Title: Proteins of dendritic cells sorted from mouse small intestine [1-192 of 577]

Dendritic cells were isolated by cell sorting from the small intestine of mice fed either an ethanol diet or a calorie-matched control diet, then profiled by small-scale label-free proteomics. Both diet groups are pooled here. Dendritic cells are antigen-presenting leukocytes that take up antigen in the gut wall and present it to T cells on MHC class II molecules.

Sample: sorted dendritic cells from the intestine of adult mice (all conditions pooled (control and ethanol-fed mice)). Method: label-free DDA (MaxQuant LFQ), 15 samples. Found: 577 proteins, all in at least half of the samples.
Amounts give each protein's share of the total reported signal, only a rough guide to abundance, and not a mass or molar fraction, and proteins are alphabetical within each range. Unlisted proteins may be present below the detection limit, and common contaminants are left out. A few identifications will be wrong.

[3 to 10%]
- Actb
- H2bc4/H2bc9/H2bc7/…
- H4c1
- Hist1h2af/H2aj/H2ac15/…
- Hist2h2aa1/H2ac20
- Nme1

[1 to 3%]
- H2-DMa
- H2az2/H2az1
- H3c1/H3-3a/H3-5/…

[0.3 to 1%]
- Calm3/Calm2/Calm1/…
- Cfl1
- Eef1a1
- Fh
- Gapdh
- H1-1
- H1-2
- H1-4
- H2-Ab1
- Hspa5
- Hspa8
- Lcp1
- Mdh2
- Pdia3
- Pfn1
- Ppia
- Psap
- Sfn
- Tuba1a/Tuba3a
- Tuba1b
- Ubc/Ubb/Rps27a/…
- Vim
- Ywhab
- Ywhae
- Ywhag
- Ywhah
- Ywhaq
- Ywhaz

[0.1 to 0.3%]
- Actr3
- Anxa5
- Anxa6
- Arhgdia
- Atp5f1a
- Atp5f1b
- Ca1
- Calr
- Canx
- Capza2
- Ckb
- Cltc
- Coro1a
- Des
- Ear2
- Eif5a
- Eno1
- Epx
- Ftl1
- Gdi2
- Gsto1
- H1-5
- H2-Aa
- Hnrnpa2b1
- Hnrnpa3
- Hnrnpk
- Hsp90aa1
- Hsp90ab1
- Hsp90b1
- Hspe1
- Krt18
- Ldha
- Lgals4
- Macroh2a1
- Mdh1
- Mtco2
- Myh9
- Myl6
- Npm1
- P4hb
- Pgk1
- Pkm
- Prdx1
- Prdx4
- Prdx6
- Ptma
- Rplp1
- Rplp2
- Rps18
- Rps3
- Rpsa
- Slc25a4
- Slc25a5
- Sod1
- Sptbn1
- Srsf3
- Srsf7
- Tagln2
- Taldo1
- Tkt
- Tpi1
- Tpm1
- Tpm2
- Tpm3
- Tpt1
- Tuba4a
- Tubb2a/Tubb2b
- Tubb4b/Tubb4a
- Tubb5
- Tubb6
- Txn
- Ube2n

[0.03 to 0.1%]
- Abracl
- Aco2
- Actn1
- Actn4
- Aldh2
- Aldoa
- Anxa2
- Arf3/Arf1/Arf2
- Arhgdib
- Arpc3
- Asah1
- Banf1
- C1qbp
- Ca2
- Cap1
- Capza1
- Cbx3
- Cct3
- Cdc42
- Clic1
- Cmpk1
- Cyb5b
- Cycs
- Dbi
- Ddx39b/Ddx39a
- Eef1b
- Eef2
- Ezr
- G6pdx
- Glud1
- Gpx1
- Gsn
- Gstp1/Gstp2
- H1-0
- Hmgb2
- Hnrnpa1
- Hnrnpab
- Hnrnpf
- Hnrnph1/Hnrnph2
- Hnrnpl
- Hsd17b11
- Hspa9
- Hspd1
- Idh1
- Idh2
- Lgals3
- Lsp1
- Msn
- Myh11
- Myh14
- Myl12b
- Myl9
- Nap1l1
- Ncl
- Nme2
- Ig alpha chain C region (P01878)
- Pcbp1
- Pdia4
- Pdia6
- Plbd1
- Ppib
- Prdx5
- Prg2
- Psme1
- Ptbp1
- Pycard
- Rhoa/Rhoc
- Rpl12
- Rpl14
- Rpl17
- Rpl18
- Rpl4
- Rps28
- Rps5
- S100a4
- S100a9
- Selenbp1/Selenbp2
- Sh3bgrl3
- Tln1
- Tmsb4x
- Txndc5
- Uqcrc1
- Vcp

Core histones and cytoplasmic actin lead the list, as is typical for low-input samples of small cells. Antigen-presenting identity shows in the MHC class II chains H2-DMa and H2-Ab1 and in the leukocyte actin-bundling protein plastin-2. However, the material is evidently far from pure: epithelial proteins (keratins 7, 8 and 19, galectin-2, Agr2) are as abundant as or more abundant than the MHC class II chains, and hemoglobin and albumin indicate blood carryover. Values are shares of total protein intensity, not absolute amounts.